**CXCL1 Growth-regulated alpha protein, Homo sapiens**

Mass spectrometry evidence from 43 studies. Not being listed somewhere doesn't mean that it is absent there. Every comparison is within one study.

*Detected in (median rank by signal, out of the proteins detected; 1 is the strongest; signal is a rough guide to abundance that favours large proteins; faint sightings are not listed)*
- DKFZ-BT66 cells | #1300 of 5700 (1 study)
- nasal epithelium ALI culture | #1300 of 4300 (1 study)
- monocytes | #1400 of 3000 (1 study)
- nasal epithelium ALI culture (Homo sapiens with Severe acute respiratory syndrome coronavirus 2) | #1700 of 4300 (1 study)
- neutrophils | #1900 of 5000 (1 study)
- uterine fluid | #1400 of 2400 (1 study)
- microglia | #2700 of 7200 (1 study)
- head and neck squamous cell carcinoma tumor | #3000 of 9200 (1 study)
- podocytes | #1800 of 2900 (1 study)
- iPSC-derived macrophages | #2500 of 5300 (1 study)
- SNU-C5 cells (Homo sapiens with Escherichia coli) | #4100 of 9100 (1 study)
- low-grade serous ovarian carcinoma cell lines | #3400 of 5500 (1 study)
- colon | #3300 of 4800 (1 study)
- bronchial epithelial cells (Homo sapiens with Severe acute respiratory syndrome coronavirus 2) | #3500 of 5400 (1 study)
- DKFZ-BT40 cells | #4000 of 5600 (1 study)
- Huh7 cells | #4600 of 7400 (1 study)
- MDA-MB-231 cells | #6400 of 9400 (1 study)

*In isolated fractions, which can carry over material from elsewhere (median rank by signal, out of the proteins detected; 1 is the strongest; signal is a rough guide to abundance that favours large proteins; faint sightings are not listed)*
- colorectal cancer organoids, culture medium | #44 of 3700 (1 study)
- MIA PaCa-2 cells, culture medium | #160 of 2600 (2 studies, 120 to 190)
- amniotic mesenchymal stem cells, culture medium | #120 of 970 (1 study)
- Huh7 cells, culture medium | #170 of 1400 (1 study)
- mesenchymal stem cells, culture medium | #170 of 950 (1 study)
- HBEC34-KT cells, culture medium | #210 of 1400 (1 study)
- PANC-1 cells, culture medium | #350 of 2800 (1 study)
- keratinocytes, culture medium | #390 of 1600 (1 study)
- bronchial epithelial cells, mucus | #610 of 4000 (1 study)
- HUVEC, culture medium | #690 of 3100 (1 study)
- HS-5 cells, culture medium | #560 of 1900 (1 study)
- nasal epithelial cells, mucus | #1100 of 4000 (1 study)

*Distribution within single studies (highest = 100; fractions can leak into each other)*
- thyroid cancer cells 100, central nervous system cancer cell lines 3, soft tissue cancer cell lines 2, autonomic ganglia cancer cell lines 1
- BT-549 cells 100, HCC1569 cells 12, HCC1187 cells 11, HCC70 cells 9, down to SK-BR-3 cells 7
- SUM149PT cells 100, BT-20 cells 17, HCC38 cells 15, HCC1143 cells 14, down to HCC1419 cells 10
- NCI-H23 cells culture medium 100, NCI-H1437 cells culture medium 12, NCI-H1975 cells culture medium 1

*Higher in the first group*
- nsp15 H235A EndoU mutant vs wild-type SARS-CoV-2 (72 h), in human stem cell-derived lung alveolar type II epithelial cells: 3.3× (n=3)
- nsp15 K290A EndoU mutant vs wild-type SARS-CoV-2 (72 h), in human stem cell-derived lung alveolar type II epithelial cells: 4.4× (n=3)
- SARS-CoV-2 infection vs mock, in primary human brain astrocytes cultured from healthy cortical tissue: 2× (n=3)
- HIV-1 and SARS-CoV-2 co-infection vs mock, in primary human brain astrocytes cultured from healthy cortical tissue: 1.5× (n=3)
- ERRα shRNA knockdown vs control shRNA, in human Caki-1 clear cell renal carcinoma cells: 2.4× (n=3)
- wild-type anastellin (30 µM, 24 h) vs untreated, in conditioned basal media from primary human coronary artery smooth muscle cells: 6.4× (n=3)
- L37AY40A mutant anastellin (30 µM, 24 h) vs untreated, in conditioned basal media from primary human coronary artery smooth muscle cells: 15× (n=3)
- HSV-1 infection 36 h vs 0 h, in human gingival fibroblasts cultured in vitro: 11× (n=3)
- HSV-1 infection 48 h vs 0 h, in human gingival fibroblasts cultured in vitro: 7.2× (n=3)
- HSV-1 infection 72 h vs 0 h, in human gingival fibroblasts cultured in vitro: 13× (n=3)
- IL-1β vs vehicle control, in culture medium of human HaCaT keratinocytes: 3.3× (n=5)
- erdafitinib-resistant vs parental, in human JMSU1 bladder cancer cells: quantified only in resistant (n=3)
- pitavastatin (24 h) vs DMSO, in BRAF-inhibitor resistant cells, in human K029A melanoma cells: 4.2× (n=3)
- chronic BRAF-inhibitor resistant vs parental, both DMSO-treated, in human K029A melanoma cells: 2.9× (n=3)
- palbociclib (7 days) vs DMSO, in serum-containing medium, in human MDA-MB-231 breast cancer cells: 5.3× (n=2)
- palbociclib (7 days) vs DMSO, serum-free medium for the last 24 h, in human MDA-MB-231 breast cancer cells: 3.8× (n=3)
- palbociclib (7 days) vs DMSO, in serum-free culture medium of human MDA-MB-231 breast cancer cells: 4.2× (n=3)
- MMP15 siRNA vs control siRNA, in conditioned medium of human MIA PaCa-2 cells: 1.6× (n=3)
- compound T (48 h) vs DMSO, in human PC3 cells: 2.3× (n=3)
- EPEC-0 infection (2 h) vs uninfected, in human SNU-C5 colorectal cancer cells: 17× (n=2)
- EPEC-2 infection (2 h) vs uninfected, in human SNU-C5 colorectal cancer cells: 18× (n=2)
- EPEC-1 TirAA infection (2 h) vs uninfected, in human SNU-C5 colorectal cancer cells: 20× (n=2)

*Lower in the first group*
- DZNep vs vehicle, SARS-CoV infected, in primary normal human bronchial epithelial cells (NHBE) grown in culture: 1.7× (n=6)
- alpha variant SARS-CoV-2 (3 days) vs not infected, in human Calu-3 lung adenocarcinoma cells: 1.4× (n=3)
- V8 protease (24 h) vs vehicle control, in culture medium of human HaCaT keratinocytes: 2.9× (n=5)
- gefitinib-resistant HCC827/GR vs parental HCC827, in human HCC827 lung adenocarcinoma cells: quantified only in HCC827 parental (n=3)
- 5 uM alpha-amanitin (24 h) vs DMSO control, in secretome (conditioned medium) of human Huh-7 cells: 2.6× (n=2)
- pitavastatin plus GGPP vs pitavastatin alone, in BRAF-inhibitor resistant cells, in human K029A melanoma cells: 4.7× (n=3)
- TGF-β1 vs untreated, in conditioned medium of human LX-2 hepatic stellate cell line: 6.5× (n=4)
- crenolanib vs PDGFB, in conditioned medium of human pancreatic stellate cells: quantified only in PDGFB (n=3)

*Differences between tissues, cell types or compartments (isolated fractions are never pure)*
- amniotic mesenchymal stem cell medium vs amniotic epithelial cell medium, in Homo sapiens culture medium: quantified only in hAMSC medium (n=3)
- CAF secretome vs colorectal cancer cell secretome, in Homo sapiens culture medium: 1.9× higher (n=9)